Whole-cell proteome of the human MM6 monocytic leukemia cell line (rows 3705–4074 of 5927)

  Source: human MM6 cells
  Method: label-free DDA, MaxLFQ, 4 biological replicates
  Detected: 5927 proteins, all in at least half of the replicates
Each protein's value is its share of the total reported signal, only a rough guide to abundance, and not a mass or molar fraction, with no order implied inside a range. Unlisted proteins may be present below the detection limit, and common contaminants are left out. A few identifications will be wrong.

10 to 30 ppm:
AACS; AAR2; ABCC4; ABHD11; ACOX3; AFTPH; AGPAT2; AKAP11; AKT2; ANKRD28; ANKS1A; APOOL; ARHGAP18; ARK2N; ARL1; ARL8A; ARRB1; ARRDC1; ASMTL; ATG16L1; ATG4B.
ATG5; ATP6V0C; AURKB; BCKDHB; BCR; BCS1L; BECN1; BRD8; BUD13; CASKIN2; CASP7; CBX8; CC2D1B; CCDC50; CCNH; CD320; CD68; CDAN1; CDC34; CDC42EP3; CDK9.
CDKAL1; CDYL; CENPV; CEP250; CFD; CFDP1; CGREF1; CHLSN; CHMP3; CHRAC1; CHUK; CIAO3; CIB1; CLK3; CLN6; CNOT10; CNOT11; COG1; COG2; COMMD10; COQ5.
COQ6; COQ9; COX15; CPM; CPVL; CRYZL1; CTNNA1; CUSTOS; DAXX; DCTN6; DDHD1; DDX28; DDX59; DENND10/DENND10P1; DHX37; DMAC1; DNAJB4; DNAJC19; DNMT3A; DNTTIP1; DOCK5.
DPEP3; DPH5; DPM3; DTD1; DTNA; DTX3L; DYNC1LI2; EDEM1; EI24; EIF4EBP1; ELL; EMC2; ENAH; ERAP2; ERCC3; ERGIC1; ERI1; ERLEC1; ETNK1; EXOSC2; EXOSC3.
F8A1; FAHD1; FAHD2A; FASTKD5; FBP1; FBXO22; FCER1G; FCGRT; FHIP2A; FHL3; FMR1; FTSJ1; FXR2; GALC; GALT; GAMT; GIPC1; GNG2; GOLGA4; GOLGA5; GOLPH3L.
GON7; GPN1; GPSM3; GSK3A; HDAC6; HEBP1; HIGD2A; HLA-E; HMGCR; HS2ST1; HSP90AB4P; HSPA13; IL16; IMPA2; INCENP; INS/INS-IGF2; INTS2; KDELR2; KDM5C; KDSR; KHDC4.
KHNYN; KIAA0930; KIF23; KTI12; L2HGDH; L3MBTL2; LAGE3; LEMD3; LGALS8; LIPA; LPCAT3; LPL; LPP; LRG1; MALSU1; MAN2A1; MANBA; MARCHF5; MCEMP1; MCRIP1; MECP2.
MED14; MED15; MED16; MED27; MELTF; METTL14; MFF; MGA; MICU1; MIER1; MLST8; MMTAG2; MORC2; MOSPD2; MPHOSPH8; MRM3; MRPL22; MRPS17; MRPS24; MSRA; MT-CO3.
MTARC1; MTMR12; MYB; MYH14; NAGA; NAGK; NCF2; NCKIPSD; NDC1; NDUFA12; NDUFAF7; NDUFB1; NDUFB3; NFATC2; NFKB2; NFYC; NOP10; NSMCE2; NSRP1; NT5C3A; OBI1.
OCIAD2; OGA; ORC4; OSBPL5; OTUD4; OTULIN; PAG1; PALS2; PAPSS2; PBX2; PDPK1/PDPK2P; PDPR; PDRG1; PEA15; PHKG2; PIK3C2A; PIK3CB; PIP5K1A; PITPNA; PLD1; PLEKHF2.
PLXNB2; PNISR; PNPLA6; POLG2; POLR2D; POLR2G; POLR3E; PPCS; PPP3CB; PRAM1; PRC1; PRKCI; PRNP; PSD4; PTER; PUDP; QDPR; QSOX2; RAB34; RAB5B; RAB8B.
RABGAP1L; RABGGTB; RACGAP1; RALGAPB; RAP2C; RAPGEF6; RBM38/RBM24; RBM47; RBM7; RBPJ; RDH13; RDH14; REEP4; RELCH; RHOT1; RHOXF2; RILPL2; RINT1; RIOX2; RIPK1; RLIG1.
RMDN3; RNF126; SACS; SCFD2; SDCBP; SDE2; SEPTIN8; SETD1A; SETD2; SLC17A5; SLC20A1; SLC27A4; SLC33A1; SLC39A10; SLC39A11; SLC7A5; SMG8; SMN1; SMYD5; SNX17; SP1.
SPI1; SPIN1; SRC; SRP19; SRPK2; ST3GAL4; STAT2; STK38; STX16; STX8; SYF2; SYNGR1; TAF10; TAF2; TAF5; TAF6L; TBC1D24; TCF25; TCL1A; TERF2; TFDP1.
TIMM17A; TIMM17B; TIMM29; TMBIM6; TMEM161A; TMEM192; TMEM41A; TMEM70; TMEM97; TMF1; TMUB1; TNFAIP2; TNFAIP8L2; TOE1; TOLLIP; TOX4; TPRKB; TRAPPC13; TRIAP1; TRIM26; TRMT61B.
TRUB1; TTC27; TTC39C; TUT1; TUT7; UBE2E1; UBE2G1; UBE2R2; UHRF2; UQCC2; USE1; USF1; USP22; USP3; VARS2; VAV3; VMP1; WDR4; WDR48; WDR76; WDR91.
XPC; XRCC4; XXYLT1; YTHDF1; ZC3HAV1L; ZMIZ1; ZNF146; ZNF148; ZNF22; ZNF330; ZNF574; ZNF830; ZNHIT6.